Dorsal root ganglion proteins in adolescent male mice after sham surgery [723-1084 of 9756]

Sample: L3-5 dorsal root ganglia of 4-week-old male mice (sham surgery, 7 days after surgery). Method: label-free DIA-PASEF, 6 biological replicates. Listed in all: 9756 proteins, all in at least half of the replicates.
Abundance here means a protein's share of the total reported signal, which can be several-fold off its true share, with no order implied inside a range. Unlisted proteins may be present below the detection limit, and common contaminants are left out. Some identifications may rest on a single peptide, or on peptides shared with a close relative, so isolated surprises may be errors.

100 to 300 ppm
gene	name
Acadm	Medium-chain specific acyl-CoA dehydrogenase, mitochondrial
Acadvl	Very long-chain specific acyl-CoA dehydrogenase, mitochondrial
Acat2	Acetyl-CoA acetyltransferase, cytosolic
Acbd5	Acyl-CoA-binding domain-containing protein 5
Acot9	Acyl-coenzyme A thioesterase 9, mitochondrial
Acp1	Low molecular weight phosphotyrosine protein phosphatase
Actg2	Actin, gamma-enteric smooth muscle
Acyp2	Acylphosphatase-2
Add3	Gamma-adducin
Afdn	Afadin
Ak1	Adenylate kinase isoenzyme 1
Ak3	GTP:AMP phosphotransferase AK3, mitochondrial
Akap12	A-kinase anchor protein 12
Akr1a1	Aldo-keto reductase family 1 member A1
Aldh1a1/Aldh1a2/Aldh1a3/…	Aldehyde dehydrogenase 1A1
Aldh6a1	Methylmalonate-semialdehyde/malonate-semialdehyde dehydrogenase [acylating], mitochondrial
Aldh9a1	4-trimethylaminobutyraldehyde dehydrogenase
Alg2	Alpha-1,3/1,6-mannosyltransferase ALG2
Alyref/Alyref2	THO complex subunit 4
Amph	Amphiphysin
Ankrd33	Photoreceptor ankyrin repeat protein
Anxa3	Annexin A3
Anxa4	Annexin A4
Anxa7	Annexin A7
Ap2a2	AP-2 complex subunit alpha-2
Ap2b1	AP-2 complex subunit beta
Ap2s1	AP-2 complex subunit sigma
Apoa2	Apolipoprotein A-II
Apoo	MICOS complex subunit Mic26
Arcn1	Coatomer subunit delta
Arl6ip1	ADP-ribosylation factor-like protein 6-interacting protein 1
Arl6ip5	PRA1 family protein 3
Arpc1b	Actin-related protein 2/3 complex subunit 1B
Arpc2	Actin-related protein 2/3 complex subunit 2
Asah1	Acid ceramidase
Aspa	Aspartoacylase
Atl1	Atlastin-1
Atl3	Atlastin-3
Atox1	Copper transport protein ATOX1
Atp1a3	Sodium/potassium-transporting ATPase subunit alpha-3
Atp1b3	Sodium/potassium-transporting ATPase subunit beta-3
Atp5f1e	ATP synthase F(1) complex subunit epsilon, mitochondrial
Atp5pf	ATP synthase peripheral stalk subunit F6, mitochondrial
Atp6v1b2	V-type proton ATPase subunit B, brain isoform
Atp8a1	Phospholipid-transporting ATPase IA
Atxn10	Ataxin-10
Auh	Methylglutaconyl-CoA hydratase, mitochondrial
B2m	Beta-2-microglobulin
Bag3	BAG family molecular chaperone regulator 3
Bcat2	Branched-chain-amino-acid aminotransferase, mitochondrial
Bdh1	D-beta-hydroxybutyrate dehydrogenase, mitochondrial
Bles03	UPF0696 protein C11orf68 homolog
Blvrb	Flavin reductase (NADPH)
Bpnt1	3'(2'),5'-bisphosphate nucleotidase 1
C3	Complement C3
Cadm3	Cell adhesion molecule 3
Capza1	F-actin-capping protein subunit alpha-1
Capza2	F-actin-capping protein subunit alpha-2
Cbr1	Carbonyl reductase [NADPH] 1
Cc2d1b	Coiled-coil and C2 domain-containing protein 1B
Ccdc47	PAT complex subunit CCDC47
Cct6b	T-complex protein 1 subunit zeta-2
Cd47	Leukocyte surface antigen CD47
Cd81	CD81 antigen
Ces1c	Carboxylesterase 1C
Cggbp1	CGG triplet repeat-binding protein 1
Chchd3	MICOS complex subunit Mic19
Chmp4b	Charged multivesicular body protein 4b
Clasp1/Clasp2	CLIP-associating protein 1
Cldn19	Claudin-19
Clic4	Chloride intracellular channel protein 4
Clta	Clathrin light chain A
Cma1	Chymase
Cmas	N-acylneuraminate cytidylyltransferase
Cmpk1	UMP-CMP kinase
Cndp2	Cytosolic non-specific dipeptidase
Cnn3	Calponin-3
Cnpy2	Protein canopy homolog 2
Cobll1	Cordon-bleu protein-like 1
Col18a1	Collagen alpha-1(XVIII) chain
Col4a3	Collagen alpha-3(IV) chain
Col5a2	Collagen alpha-2(V) chain
Copa	Coatomer subunit alpha
Copb1	Coatomer subunit beta
Cope	Coatomer subunit epsilon
Copg1/Copg2	Coatomer subunit gamma-1
Copz1	Coatomer subunit zeta-1
Coro1a	Coronin-1A
Cox6b1	Cytochrome c oxidase subunit 6B1
Cox7a2	Cytochrome c oxidase subunit 7A2, mitochondrial
Cp	Ceruloplasmin
Cpa3	Mast cell carboxypeptidase A
Cpne3	Copine-3
Creld1	Protein disulfide isomerase Creld1
Csde1	Cold shock domain-containing protein E1
Ctbs	Di-N-acetylchitobiase
Ctnna1/Ctnna2	Catenin alpha-1
Ctnnb1	Catenin beta-1
Cyb5r1	NADH-cytochrome b5 reductase 1
Cyfip2	Cytoplasmic FMR1-interacting protein 2
Dazap1	DAZ-associated protein 1
Dbn1	Drebrin
Dctn1	Dynactin subunit 1
Ddx1	ATP-dependent RNA helicase DDX1
Ddx3x	ATP-dependent RNA helicase DDX3X
Ddx46	Probable ATP-dependent RNA helicase DDX46
Ddx6	Probable ATP-dependent RNA helicase DDX6
Dhcr7	7-dehydrocholesterol reductase
Dmd/Drp2	Dystrophin
Dnaja1	DnaJ homolog subfamily A member 1
Dnm3	Dynamin-3
Dnpep	Aspartyl aminopeptidase
Dusp3	Dual specificity protein phosphatase 3
Eef1akmt1	EEF1A lysine methyltransferase 1
Eef1e1	Eukaryotic translation elongation factor 1 epsilon-1
Eepd1	Endonuclease/exonuclease/phosphatase family domain-containing protein 1
Efhd1/Efhd2	EF-hand domain-containing protein D1
Eif2s3x/Eif2s3y	Eukaryotic translation initiation factor 2 subunit 3, X-linked
Eif3b	Eukaryotic translation initiation factor 3 subunit B
Eif3d	Eukaryotic translation initiation factor 3 subunit D
Eif3e	Eukaryotic translation initiation factor 3 subunit E
Eif3h	Eukaryotic translation initiation factor 3 subunit H
Eif3i	Eukaryotic translation initiation factor 3 subunit I
Eif3j1	Eukaryotic translation initiation factor 3 subunit J-A
Eif4g1	Eukaryotic translation initiation factor 4 gamma 1
Elavl4	ELAV-like protein 4
Emc2	ER membrane protein complex subunit 2
Eno3	Beta-enolase
Ephx1	Epoxide hydrolase 1
Eppk1/Plec	Epiplakin
Erlin1/Erlin2	Erlin-1
Ermp1	Endoplasmic reticulum metallopeptidase 1
Farsa	Phenylalanine--tRNA ligase alpha subunit
Fau	Ubiquitin-like FUBI-ribosomal protein eS30 fusion protein
Fbxo2	F-box only protein 2
Fermt2	Fermitin family homolog 2
Flnb	Filamin-B
Flnc	Filamin-C
Flot1	Flotillin-1
Fscn1	Fascin
Fstl1	Follistatin-related protein 1
Ftl1	Ferritin light chain 1
Fxr1	RNA-binding protein FXR1
Fxr2	RNA-binding protein FXR2
G3bp1	Ras GTPase-activating protein-binding protein 1
G6pdx	Glucose-6-phosphate 1-dehydrogenase X
Gars1	Glycine--tRNA ligase
Gatd3	Glutamine amidotransferase-like class 1 domain-containing protein 3, mitochondrial
Gatm	Glycine amidinotransferase, mitochondrial
Gfm1	Elongation factor G, mitochondrial
Ghitm	Growth hormone-inducible transmembrane protein
Glg1	Golgi apparatus protein 1
Glod4	Glyoxalase domain-containing protein 4
Glrx3	Glutaredoxin-3
Gls	Glutaminase kidney isoform, mitochondrial
Gmfb	Glia maturation factor beta
Gnai3	Guanine nucleotide-binding protein G(i) subunit alpha-3
Gnas	
Gpm6b	Neuronal membrane glycoprotein M6-b
Gpx1	Glutathione peroxidase 1
Gstm5	Glutathione S-transferase Mu 5
Gsto1	Glutathione S-transferase omega-1
Hagh	Hydroxyacylglutathione hydrolase, mitochondrial
Hars1/Hars2	Histidine--tRNA ligase, cytoplasmic
Hdgf	Hepatoma-derived growth factor
Hibadh	3-hydroxyisobutyrate dehydrogenase, mitochondrial
Hm13	Signal peptide peptidase
Hmgb2	High mobility group protein B2
Hmox2	Heme oxygenase 2
Hnrnpc	Heterogeneous nuclear ribonucleoproteins C1/C2
Hnrnpdl	Heterogeneous nuclear ribonucleoprotein D-like
Hnrnpul2	Heterogeneous nuclear ribonucleoprotein U-like protein 2
Hp1bp3	Heterochromatin protein 1-binding protein 3
Hpca/Ncald	Neuron-specific calcium-binding protein hippocalcin
Hpcal1	Hippocalcin-like protein 1
Hprt1	Hypoxanthine-guanine phosphoribosyltransferase
Hsd17b4	Peroxisomal multifunctional enzyme type 2
Hsph1	Heat shock protein 105 kDa
Idh2	Isocitrate dehydrogenase [NADP], mitochondrial
Idh3g	Isocitrate dehydrogenase [NAD] subunit gamma 1, mitochondrial
Kcnab2	Voltage-gated potassium channel subunit beta-2
Khdrbs1	KH domain-containing, RNA-binding, signal transduction-associated protein 1
Kiaa0319	Dyslexia-associated protein KIAA0319 homolog
Klc1	Kinesin light chain 1
Klc2	Kinesin light chain 2
Ktn1	Kinectin
Lama5	Laminin subunit alpha-5
Lamp2	Lysosome-associated membrane glycoprotein 2
Lasp1	LIM and SH3 domain protein 1
Lcp1	Plastin-2
Lgi3	Leucine-rich repeat LGI family member 3
Lin7c	Protein lin-7 homolog C
Lman2	Vesicular integral-membrane protein VIP36
Lnpep	Leucyl-cystinyl aminopeptidase
Lpar1	Lysophosphatidic acid receptor 1
Lrpap1	Alpha-2-macroglobulin receptor-associated protein
Lta4h	Leukotriene A-4 hydrolase
Lxn	Latexin
Macroh2a1/Macroh2a2	Core histone macro-H2A.1
Magoh	Protein mago nashi homolog
Magt1	Dolichyl-diphosphooligosaccharide--protein glycosyltransferase subunit MAGT1
Map2k1/Map2k2	Dual specificity mitogen-activated protein kinase kinase 1
Map3k19	Mitogen-activated protein kinase kinase kinase 19
Mapk15	Mitogen-activated protein kinase 15
Mapre1	Microtubule-associated protein RP/EB family member 1
Mapre2	Microtubule-associated protein RP/EB family member 2
Marcksl1	MARCKS-related protein
Matr3	Matrin-3
Me1	NADP-dependent malic enzyme
Mrpl48	Large ribosomal subunit protein mL48
Msmo1	Methylsterol monooxygenase 1
Mtco1	Cytochrome c oxidase subunit 1
Mtmr1	Phosphatidylinositol-3-phosphate phosphatase MTMR1
Mtpn	Myotrophin
Mvp	Major vault protein
Myo1b	Unconventional myosin-Ib
Myo1c	Unconventional myosin-Ic
Naa15	N-alpha-acetyltransferase 15, NatA auxiliary subunit
Nacad	NAC-alpha domain-containing protein 1
Nap1l4	Nucleosome assembly protein 1-like 4
Napa/Napb	Alpha-soluble NSF attachment protein
Nav1	Neuron navigator 1
Ncdn	Neurochondrin
Ncln	BOS complex subunit NCLN
Ndrg2	Protein NDRG2
Ndufb5	NADH dehydrogenase [ubiquinone] 1 beta subcomplex subunit 5, mitochondrial
Ndufs3	NADH dehydrogenase [ubiquinone] iron-sulfur protein 3, mitochondrial
Ndufs4	NADH dehydrogenase [ubiquinone] iron-sulfur protein 4, mitochondrial
Ndufv2	NADH dehydrogenase [ubiquinone] flavoprotein 2, mitochondrial
Nherf1	Na(+)/H(+) exchange regulatory cofactor NHE-RF1
Nmt1	Glycylpeptide N-tetradecanoyltransferase 1
Nomo1	BOS complex subunit NOMO1
Nsdhl	Sterol-4-alpha-carboxylate 3-dehydrogenase, decarboxylating
Nucb1	Nucleobindin-1
Nufip2	FMR1-interacting protein NUFIP2
Nup155	Nuclear pore complex protein Nup155
Nup98	Nuclear pore complex protein Nup98-Nup96
Ola1	Obg-like ATPase 1
Ostf1	Osteoclast-stimulating factor 1
Otub1	Ubiquitin thioesterase OTUB1
Pacsin1	Protein kinase C and casein kinase substrate in neurons protein 1
Pals2	Protein PALS2
Parva	Alpha-parvin
Pcyox1	Prenylcysteine oxidase 1
Pcyox1l	Prenylcysteine oxidase 1-like
Phf24	PHD finger protein 24
Phpt1	14 kDa phosphohistidine phosphatase
Picalm	Phosphatidylinositol-binding clathrin assembly protein
Pip4k2a	Phosphatidylinositol 5-phosphate 4-kinase type-2 alpha
Pitpna	Phosphatidylinositol transfer protein alpha isoform
Plcb3	1-phosphatidylinositol 4,5-bisphosphate phosphodiesterase beta-3
Pllp	Plasmolipin
Pls3	Plastin-3
Poglut1	Protein O-glucosyltransferase 1
Ppp1ca/Ppp1cb/Ppp1cc	Serine/threonine-protein phosphatase PP1-alpha catalytic subunit
Ppp1cb	Serine/threonine-protein phosphatase PP1-beta catalytic subunit
Ppp2ca/Ppp2cb	Serine/threonine-protein phosphatase 2A catalytic subunit alpha isoform
Prdx4	Peroxiredoxin-4
Prkaca/Prkacb	cAMP-dependent protein kinase catalytic subunit alpha
Prkcb	Protein kinase C beta type
Prkcd	Protein kinase C delta type
Psap	Prosaposin
Psat1	Phosphoserine aminotransferase
Psma2	Proteasome subunit alpha type-2
Psma3	Proteasome subunit alpha type-3
Psma4	Proteasome subunit alpha type-4
Psmb2	Proteasome subunit beta type-2
Psmb7	Proteasome subunit beta type-7
Psmc1	26S proteasome regulatory subunit 4
Psmc2	26S proteasome regulatory subunit 7
Psmc5	26S proteasome regulatory subunit 8
Psmc6	26S proteasome regulatory subunit 10B
Psmd1	26S proteasome non-ATPase regulatory subunit 1
Psmd12	26S proteasome non-ATPase regulatory subunit 12
Psmd14	26S proteasome non-ATPase regulatory subunit 14
Psmd2	26S proteasome non-ATPase regulatory subunit 2
Psmd3	26S proteasome non-ATPase regulatory subunit 3
Psmd6	26S proteasome non-ATPase regulatory subunit 6
Ptcd3	Small ribosomal subunit protein mS39
Ptms	Parathymosin
Pzp	Pregnancy zone protein
Qars1	Glutamine--tRNA ligase
Qdpr	Dihydropteridine reductase
Rab18	Ras-related protein Rab-18
Rab3a	Ras-related protein Rab-3A
Rab5a	Ras-related protein Rab-5A
Rab5b	Ras-related protein Rab-5B
Rab6a	Ras-related protein Rab-6A
Rbfox1/Rbfox2/Rbfox3	RNA binding protein fox-1 homolog 1
Rbm3	RNA-binding protein 3
Rbmx/Rbmxl1	RNA-binding motif protein, X chromosome
Rer1	Protein RER1
Rgs7	Regulator of G-protein signaling 7
Rpl18	Large ribosomal subunit protein eL18
Rpl32	Large ribosomal subunit protein eL32
Rps6ka5	Ribosomal protein S6 kinase alpha-5
Rrbp1	Ribosome-binding protein 1
Rsu1	Ras suppressor protein 1
S100a4	Protein S100-A4
S100a9	Protein S100-A9
Sacm1l	Phosphatidylinositol-3-phosphatase SAC1
Sccpdh	Saccharopine dehydrogenase-like oxidoreductase
Scp2	Sterol carrier protein 2
Scrn1	Secernin-1
Sec23a	Protein transport protein Sec23A
Sec61b	Protein transport protein Sec61 subunit beta
Septin5	Septin-5
Septin8	Septin-8
Serbp1	SERPINE1 mRNA-binding protein 1
Serpinb1a	Leukocyte elastase inhibitor A
Serpinc1	Antithrombin-III
Set	Protein SET
Sh3bgrl	Adapter Sh3bgrl
Sh3gl1/Sh3gl2	Endophilin-A2
Slc12a2	Solute carrier family 12 member 2
Slc2a1	Solute carrier family 2, facilitated glucose transporter member 1
Slc44a1	Choline transporter-like protein 1
Slc4a4	Electrogenic sodium bicarbonate cotransporter 1
Snrpg	Small nuclear ribonucleoprotein G
Snx1/Snx2	Sorting nexin-1
Sparc	SPARC
Srsf4/Srsf6	Serine/arginine-rich splicing factor 4
Srsf7	Serine/arginine-rich splicing factor 7
Ssr4	Translocon-associated protein subunit delta
Stat3	Signal transducer and activator of transcription 3
Strap	Serine-threonine kinase receptor-associated protein
Sugt1	Protein SGT1 homolog
Susd2	Sushi domain-containing protein 2
Synm	Synemin
Tagln3	Transgelin-3
Tm9sf2	Transmembrane 9 superfamily member 2
Tm9sf3	Transmembrane 9 superfamily member 3
Tmpo	
Tmsb4x	Thymosin beta-4
Tmx2	Thioredoxin-related transmembrane protein 2
Tmx4	Thioredoxin-related transmembrane protein 4
Tns1/Tns2/Tns3	Tensin-1
Tomm70	Mitochondrial import receptor subunit TOM70
Tpm4	Tropomyosin alpha-4 chain
Tpp2	Tripeptidyl-peptidase 2
Trim28	Transcription intermediary factor 1-beta
Tsg101	Tumor susceptibility gene 101 protein
Tsn	Translin
Ttc38	Tetratricopeptide repeat protein 38
Tubb6	Tubulin beta-6 chain
Txndc5	Thioredoxin domain-containing protein 5
Txnl1	Thioredoxin-like protein 1
Txnrd1	Thioredoxin reductase 1, cytoplasmic
U2af1	Splicing factor U2AF 35 kDa subunit
Ube2l3	Ubiquitin-conjugating enzyme E2 L3
Ubr3	E3 ubiquitin-protein ligase UBR3
Ubxn2b	UBX domain-containing protein 2B
Uggt1	UDP-glucose:glycoprotein glucosyltransferase 1
Upf1	Regulator of nonsense transcripts 1
Vps29	Vacuolar protein sorting-associated protein 29
Vps35	Vacuolar protein sorting-associated protein 35
Vps45	Vacuolar protein sorting-associated protein 45
Vps53	Vacuolar protein sorting-associated protein 53 homolog
Vsnl1	Visinin-like protein 1
Vwa1	von Willebrand factor A domain-containing protein 1
Wars1	Tryptophan--tRNA ligase, cytoplasmic
Wbp2	WW domain-binding protein 2